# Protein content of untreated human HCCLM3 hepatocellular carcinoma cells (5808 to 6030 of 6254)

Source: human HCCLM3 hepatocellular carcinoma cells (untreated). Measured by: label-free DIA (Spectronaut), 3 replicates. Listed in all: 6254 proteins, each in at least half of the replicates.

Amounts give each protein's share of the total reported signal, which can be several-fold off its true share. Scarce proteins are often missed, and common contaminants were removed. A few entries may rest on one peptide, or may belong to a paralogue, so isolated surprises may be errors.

| gene | name | abundance (ppm) | detected in |
| --- | --- | --- | --- |
| UBE2F | NEDD8-conjugating enzyme UBE2F | 4.3 | 3/3 |
| MMS22L | Protein MMS22-like | 4.3 | 3/3 |
| ATG2A | Autophagy-related protein 2 homolog A | 4.3 | 3/3 |
| DDX19B | ATP-dependent RNA helicase DDX19B | 4.3 | 3/3 |
| PRODH | Proline dehydrogenase 1, mitochondrial | 4.3 | 3/3 |
| SCFD2 | Sec1 family domain-containing protein 2 | 4.3 | 3/3 |
| CASP10 | Caspase-10 | 4.3 | 3/3 |
| UBR3 | E3 ubiquitin-protein ligase UBR3 | 4.3 | 3/3 |
| FAM83D | Protein FAM83D | 4.3 | 3/3 |
| NOTCH2 | Neurogenic locus notch homolog protein 2 | 4.3 | 3/3 |
| RMDN2 | Regulator of microtubule dynamics protein 2 | 4.3 | 3/3 |
| TXLNG | Gamma-taxilin | 4.3 | 3/3 |
| OGDHL | 2-oxoglutarate dehydrogenase-like, mitochondrial | 4.3 | 2/3 |
| CDC27 | Cell division cycle protein 27 homolog | 4.3 | 3/3 |
| GIT2 | ARF GTPase-activating protein GIT2 | 4.2 | 3/3 |
| ARID4A | AT-rich interactive domain-containing protein 4A | 4.2 | 2/3 |
| STARD3 | StAR-related lipid transfer protein 3 | 4.2 | 3/3 |
| CDAN1 | Codanin-1 | 4.2 | 3/3 |
| LRP5 | Low-density lipoprotein receptor-related protein 5 | 4.2 | 3/3 |
| SMIM14 | Small integral membrane protein 14 | 4.2 | 2/3 |
| MED17 | Mediator of RNA polymerase II transcription subunit 17 | 4.2 | 3/3 |
| ZBED1 | E3 SUMO-protein ligase ZBED1 | 4.2 | 3/3 |
| D2HGDH | D-2-hydroxyglutarate dehydrogenase, mitochondrial | 4.2 | 3/3 |
| TAOK2 | Serine/threonine-protein kinase TAO2 | 4.2 | 3/3 |
| CTDSPL | CTD small phosphatase-like protein | 4.2 | 3/3 |
| RAPGEF1 | Rap guanine nucleotide exchange factor 1 | 4.2 | 3/3 |
| GK | Glycerol kinase | 4.2 | 3/3 |
| ARHGEF10L | Rho guanine nucleotide exchange factor 10-like protein | 4.2 | 3/3 |
| LUZP1 | Leucine zipper protein 1 | 4.2 | 3/3 |
| DIPK1A | Divergent protein kinase domain 1A | 4.2 | 3/3 |
| CFH | Complement factor H | 4.2 | 3/3 |
| VMA22 | Vacuolar ATPase assembly protein VMA22 | 4.2 | 3/3 |
| EPS8L3 | Epidermal growth factor receptor kinase substrate 8-like protein 3 | 4.2 | 3/3 |
| BRD2 | Bromodomain-containing protein 2 | 4.2 | 3/3 |
| CENPI | Centromere protein I | 4.2 | 3/3 |
| GUCY1B1 | Guanylate cyclase soluble subunit beta-1 | 4.1 | 2/3 |
| DENND4B | DENN domain-containing protein 4B | 4.1 | 3/3 |
| GOLGA1 | Golgin subfamily A member 1 | 4.1 | 3/3 |
| MRM2 | rRNA methyltransferase 2, mitochondrial | 4.1 | 2/3 |
| PRTFDC1 | Phosphoribosyltransferase domain-containing protein 1 | 4.1 | 3/3 |
| DENND3 | DENN domain-containing protein 3 | 4.1 | 3/3 |
| FHOD1 | FH1/FH2 domain-containing protein 1 | 4.1 | 2/3 |
| FHIP2B | FHF complex subunit HOOK-interacting protein 2B | 4.1 | 3/3 |
| CHTF18 | Chromosome transmission fidelity protein 18 homolog | 4.1 | 3/3 |
| PYM1 | Partner of Y14 and mago | 4.1 | 2/3 |
| SPRYD7 | SPRY domain-containing protein 7 | 4.1 | 3/3 |
| SLC25A26 | Mitochondrial S-adenosylmethionine carrier protein | 4.1 | 3/3 |
| TRAPPC10 | Trafficking protein particle complex subunit 10 | 4.1 | 3/3 |
| LRRC8E | Volume-regulated anion channel subunit LRRC8E | 4.1 | 3/3 |
| SPATS2 | Spermatogenesis-associated serine-rich protein 2 | 4.1 | 3/3 |
| CSNK1G1 | Casein kinase I isoform gamma-1 | 4.1 | 3/3 |
| KDM4B | Lysine-specific demethylase 4B | 4.1 | 2/3 |
| UIMC1 | BRCA1-A complex subunit RAP80 | 4 | 3/3 |
| CASP9 | Caspase-9 | 4 | 3/3 |
| CACTIN | Splicing factor Cactin | 4 | 3/3 |
| RIOK2 | Serine/threonine-protein kinase RIO2 | 4 | 3/3 |
| FBXO11 | F-box only protein 11 | 4 | 3/3 |
| RIPOR1 | Rho family-interacting cell polarization regulator 1 | 4 | 3/3 |
| FOXP1 | Forkhead box protein P1 | 4 | 3/3 |
| KIF13A | Kinesin-like protein KIF13A | 4 | 3/3 |
| INPP4A | Inositol polyphosphate-4-phosphatase type I A | 4 | 3/3 |
| ZNF512 | Zinc finger protein 512 | 4 | 3/3 |
| SEC14L4 | SEC14-like protein 4 | 4 | 3/3 |
| SETD1A | Histone-lysine N-methyltransferase SETD1A | 4 | 3/3 |
| FARP1 | FERM, ARHGEF and pleckstrin domain-containing protein 1 | 3.9 | 3/3 |
| ABHD6 | Monoacylglycerol lipase ABHD6 | 3.9 | 3/3 |
| FBXL12 | F-box/LRR-repeat protein 12 | 3.9 | 3/3 |
| CBR4 | 3-oxoacyl-[acyl-carrier-protein] reductase | 3.9 | 3/3 |
| ANKRD13D | Ankyrin repeat domain-containing protein 13D | 3.9 | 3/3 |
| SHARPIN | Sharpin | 3.9 | 3/3 |
| XYLT2 | Xylosyltransferase 2 | 3.9 | 3/3 |
| ARHGAP32 | Rho GTPase-activating protein 32 | 3.9 | 2/3 |
| CRADD | Death domain-containing protein CRADD | 3.9 | 3/3 |
| ARMH3 | Armadillo-like helical domain-containing protein 3 | 3.9 | 3/3 |
| TAF7 | Transcription initiation factor TFIID subunit 7 | 3.9 | 2/3 |
| ADCK1 | AarF domain-containing protein kinase 1 | 3.9 | 3/3 |
| TOP3A | DNA topoisomerase 3-alpha | 3.9 | 3/3 |
| PIEZO1 | Piezo-type mechanosensitive ion channel component 1 | 3.9 | 3/3 |
| NAB2 | NGFI-A-binding protein 2 | 3.9 | 3/3 |
| CPTP | Ceramide-1-phosphate transfer protein | 3.9 | 3/3 |
| ZBTB7B | Zinc finger and BTB domain-containing protein 7B | 3.8 | 3/3 |
| DNAJC21 | DnaJ homolog subfamily C member 21 | 3.8 | 3/3 |
| SLC39A6 | Zinc transporter ZIP6 | 3.8 | 3/3 |
| TERF2 | Telomeric repeat-binding factor 2 | 3.8 | 3/3 |
| DOCK4 | Dedicator of cytokinesis protein 4 | 3.8 | 3/3 |
| CCDC32 | Coiled-coil domain-containing protein 32 | 3.8 | 3/3 |
| TAF4 | Transcription initiation factor TFIID subunit 4 | 3.8 | 3/3 |
| TIMELESS | Protein timeless homolog | 3.8 | 3/3 |
| FHL1 | Four and a half LIM domains protein 1 | 3.8 | 3/3 |
| THAP12 | 52 kDa repressor of the inhibitor of the protein kinase | 3.8 | 3/3 |
| WDR41 | WD repeat-containing protein 41 | 3.8 | 3/3 |
| ADCK5 | Uncharacterized aarF domain-containing protein kinase 5 | 3.8 | 3/3 |
| ALOX5 | Polyunsaturated fatty acid 5-lipoxygenase | 3.8 | 3/3 |
| SPECC1L | Cytospin-A | 3.8 | 2/3 |
| PRMT9 | Protein arginine N-methyltransferase 9 | 3.8 | 3/3 |
| DPH1 | 2-(3-amino-3-carboxypropyl)histidine synthase subunit 1 | 3.8 | 3/3 |
| BTBD2/BTBD1 | BTB/POZ domain-containing protein 2 | 3.8 | 3/3 |
| ALKBH2 | DNA oxidative demethylase ALKBH2 | 3.8 | 3/3 |
| JADE2 | E3 ubiquitin-protein ligase Jade-2 | 3.8 | 3/3 |
| DNAJC16 | DnaJ homolog subfamily C member 16 | 3.7 | 3/3 |
| TENT2 | Poly(A) RNA polymerase GLD2 | 3.7 | 3/3 |
| DPH2 | 2-(3-amino-3-carboxypropyl)histidine synthase subunit 2 | 3.7 | 3/3 |
| CD36 | Platelet glycoprotein 4 | 3.7 | 3/3 |
| PASK | PAS domain-containing serine/threonine-protein kinase | 3.7 | 3/3 |
| ARID4B | AT-rich interactive domain-containing protein 4B | 3.7 | 3/3 |
| SAMD8 | Sphingomyelin synthase-related protein 1 | 3.7 | 3/3 |
| C2orf72 | Uncharacterized protein C2orf72 | 3.7 | 3/3 |
| POLA1 | DNA polymerase alpha catalytic subunit | 3.7 | 3/3 |
| TMEM238 | Transmembrane protein 238 | 3.7 | 3/3 |
| KCTD10 | BTB/POZ domain-containing adapter for CUL3-mediated RhoA degradation protein 3 | 3.7 | 3/3 |
| RPP14 | Ribonuclease P protein subunit p14 | 3.7 | 3/3 |
| ARK2N | Protein ARK2N | 3.7 | 3/3 |
| SLC25A15 | Mitochondrial ornithine transporter 1 | 3.7 | 3/3 |
| DTNA | Dystrobrevin alpha | 3.7 | 2/3 |
| PIK3CA | Phosphatidylinositol 4,5-bisphosphate 3-kinase catalytic subunit alpha isoform | 3.7 | 3/3 |
| SLC39A3 | Zinc transporter ZIP3 | 3.6 | 3/3 |
| DOLPP1 | Dolichyldiphosphatase 1 | 3.6 | 3/3 |
| KCTD13 | BTB/POZ domain-containing adapter for CUL3-mediated RhoA degradation protein 1 | 3.6 | 3/3 |
| ARNT | Aryl hydrocarbon receptor nuclear translocator | 3.6 | 3/3 |
| HAUS7 | HAUS augmin-like complex subunit 7 | 3.6 | 3/3 |
| CDK5RAP2 | CDK5 regulatory subunit-associated protein 2 | 3.6 | 3/3 |
| RC3H1 | Roquin-1 | 3.6 | 2/3 |
| ICMT | Protein-S-isoprenylcysteine O-methyltransferase | 3.6 | 3/3 |
| PEX11A | Peroxisomal membrane protein 11A | 3.6 | 2/3 |
| CCNB2 | G2/mitotic-specific cyclin-B2 | 3.6 | 2/3 |
| NFX1 | Transcriptional repressor NF-X1 | 3.6 | 3/3 |
| OGFOD2 | 2-oxoglutarate and iron-dependent oxygenase domain-containing protein 2 | 3.6 | 3/3 |
| MEF2D | Myocyte-specific enhancer factor 2D | 3.5 | 2/3 |
| ANGEL2 | Protein angel homolog 2 | 3.5 | 3/3 |
| CUSTOS | Protein CUSTOS | 3.5 | 3/3 |
| KIAA1217 | Sickle tail protein homolog | 3.5 | 3/3 |
| GSTT2/GSTT2B | Glutathione S-transferase theta-2 | 3.5 | 3/3 |
| MTFR1L | Mitochondrial fission regulator 1-like | 3.5 | 3/3 |
| SELENOF | Selenoprotein F | 3.5 | 3/3 |
| FNBP1L | Formin-binding protein 1-like | 3.5 | 3/3 |
| PRPF18 | Pre-mRNA-splicing factor 18 | 3.5 | 3/3 |
| CELSR1 | Cadherin EGF LAG seven-pass G-type receptor 1 | 3.5 | 3/3 |
| ALKBH8 | tRNA (carboxymethyluridine(34)-5-O)-methyltransferase ALKBH8 | 3.5 | 3/3 |
| DOCK1 | Dedicator of cytokinesis protein 1 | 3.5 | 3/3 |
| FBXO45 | F-box/SPRY domain-containing protein 1 | 3.5 | 2/3 |
| NSMCE3 | Non-structural maintenance of chromosomes element 3 homolog | 3.5 | 3/3 |
| B3GALT6 | Beta-1,3-galactosyltransferase 6 | 3.5 | 3/3 |
| PRADC1 | Protease-associated domain-containing protein 1 | 3.4 | 3/3 |
| ZDHHC5 | Palmitoyltransferase ZDHHC5 | 3.4 | 3/3 |
| LAMA3 | Laminin subunit alpha-3 | 3.4 | 3/3 |
| GPCPD1 | Glycerophosphocholine phosphodiesterase GPCPD1 | 3.4 | 3/3 |
| CCDC126 | Coiled-coil domain-containing protein 126 | 3.4 | 3/3 |
| LARP6 | La-related protein 6 | 3.4 | 2/3 |
| TBC1D25 | TBC1 domain family member 25 | 3.4 | 3/3 |
| GHDC | GH3 domain-containing protein | 3.4 | 3/3 |
| YIPF1 | Protein YIPF1 | 3.4 | 3/3 |
| LAPTM4A | Lysosomal-associated transmembrane protein 4A | 3.4 | 3/3 |
| ENOSF1 | Mitochondrial enolase superfamily member 1 | 3.4 | 3/3 |
| LDLRAP1 | Low density lipoprotein receptor adapter protein 1 | 3.4 | 3/3 |
| RSPRY1 | RING finger and SPRY domain-containing protein 1 | 3.4 | 3/3 |
| SARAF | Store-operated calcium entry-associated regulatory factor | 3.4 | 3/3 |
| MPC1 | Mitochondrial pyruvate carrier 1 | 3.3 | 3/3 |
| AFDN | Afadin | 3.3 | 3/3 |
| CAPN7 | Calpain-7 | 3.3 | 3/3 |
| DSC2 | Desmocollin-2 | 3.3 | 3/3 |
| GPATCH8 | G patch domain-containing protein 8 | 3.3 | 3/3 |
| PKD2 | Polycystin-2 | 3.3 | 3/3 |
| ZNF668 | Zinc finger protein 668 | 3.3 | 3/3 |
| DNAJC25 | DnaJ homolog subfamily C member 25 | 3.3 | 3/3 |
| AKAP3 | A-kinase anchor protein 3 | 3.3 | 3/3 |
| TAF10 | Transcription initiation factor TFIID subunit 10 | 3.3 | 3/3 |
| NR2F1 | COUP transcription factor 1 | 3.3 | 3/3 |
| CLN3 | Battenin | 3.3 | 3/3 |
| FOCAD | Focadhesin | 3.2 | 2/3 |
| MGRN1 | E3 ubiquitin-protein ligase MGRN1 | 3.2 | 3/3 |
| AP3M2 | AP-3 complex subunit mu-2 | 3.2 | 3/3 |
| DTNBP1 | Dysbindin | 3.2 | 2/3 |
| PLAUR | Urokinase plasminogen activator surface receptor | 3.2 | 3/3 |
| PIK3R1 | Phosphatidylinositol 3-kinase regulatory subunit alpha | 3.2 | 3/3 |
| MED18 | Mediator of RNA polymerase II transcription subunit 18 | 3.2 | 3/3 |
| NPRL3 | GATOR1 complex protein NPRL3 | 3.2 | 3/3 |
| MYCBP2 | E3 ubiquitin-protein ligase MYCBP2 | 3.2 | 3/3 |
| BUB1 | Mitotic checkpoint serine/threonine-protein kinase BUB1 | 3.2 | 3/3 |
| ORC6 | Origin recognition complex subunit 6 | 3.2 | 3/3 |
| ING2 | Inhibitor of growth protein 2 | 3.2 | 3/3 |
| KLHDC2 | Kelch domain-containing protein 2 | 3.2 | 3/3 |
| MCUB | Calcium uniporter regulatory subunit MCUb, mitochondrial | 3.1 | 3/3 |
| FBXL15 | F-box/LRR-repeat protein 15 | 3.1 | 3/3 |
| PARP9 | Protein mono-ADP-ribosyltransferase PARP9 | 3.1 | 3/3 |
| ALKBH1 | Nucleic acid dioxygenase ALKBH1 | 3.1 | 2/3 |
| DENND5B | DENN domain-containing protein 5B | 3.1 | 3/3 |
| KCTD9 | BTB/POZ domain-containing protein KCTD9 | 3.1 | 3/3 |
| TGFBR2 | TGF-beta receptor type-2 | 3.1 | 3/3 |
| FAM8A1 | Protein FAM8A1 | 3.1 | 3/3 |
| TRPT1 | tRNA 2'-phosphotransferase 1 | 3.1 | 2/3 |
| REPIN1 | DNA-binding protein REPIN1 | 3.1 | 3/3 |
| BORCS8 | BLOC-1-related complex subunit 8 | 3.1 | 3/3 |
| UBE3B | Ubiquitin-protein ligase E3B | 3 | 3/3 |
| GPATCH1 | G patch domain-containing protein 1 | 3 | 3/3 |
| SLC25A29 | Mitochondrial basic amino acids transporter | 3 | 3/3 |
| CIAO3 | Cytosolic iron-sulfur assembly component 3 | 3 | 3/3 |
| SPG11 | Spatacsin | 3 | 3/3 |
| INO80 | Chromatin-remodeling ATPase INO80 | 3 | 2/3 |
| TAX1BP1 | Tax1-binding protein 1 | 3 | 3/3 |
| GATC | Glutamyl-tRNA(Gln) amidotransferase subunit C, mitochondrial | 3 | 3/3 |
| MTSS1 | Protein MTSS 1 | 3 | 3/3 |
| C1GALT1C1 | C1GALT1-specific chaperone 1 | 3 | 3/3 |
| CLEC16A | Protein CLEC16A | 3 | 3/3 |
| RBM7 | RNA-binding protein 7 | 3 | 3/3 |
| C7orf25 | UPF0415 protein C7orf25 | 2.9 | 2/3 |
| GALNS | N-acetylgalactosamine-6-sulfatase | 2.9 | 3/3 |
| TEFM | Transcription elongation factor, mitochondrial | 2.9 | 3/3 |
| CAMK1 | Calcium/calmodulin-dependent protein kinase type 1 | 2.9 | 3/3 |
| ZNF460 | Zinc finger protein 460 | 2.9 | 3/3 |
| PNISR | Arginine/serine-rich protein PNISR | 2.9 | 2/3 |
| ALKBH7 | Alpha-ketoglutarate-dependent dioxygenase alkB homolog 7, mitochondrial | 2.9 | 3/3 |
| CDC42EP2 | Cdc42 effector protein 2 | 2.9 | 3/3 |
| BBLN | Bublin coiled-coil protein | 2.9 | 3/3 |
| CAMLG | Guided entry of tail-anchored proteins factor CAMLG | 2.9 | 3/3 |
| PKN3 | Serine/threonine-protein kinase N3 | 2.9 | 2/3 |
| BAG4 | BAG family molecular chaperone regulator 4 | 2.9 | 2/3 |
| IP6K1 | Inositol hexakisphosphate kinase 1 | 2.9 | 3/3 |
| XRCC3 | DNA repair protein XRCC3 | 2.9 | 3/3 |
| B3GLCT | Beta-1,3-glucosyltransferase | 2.9 | 3/3 |
| TRIM3 | Tripartite motif-containing protein 3 | 2.9 | 3/3 |
| LIX1L | LIX1-like protein | 2.8 | 3/3 |
| GPC6 | Glypican-6 | 2.8 | 2/3 |
| GMNN | Geminin | 2.8 | 3/3 |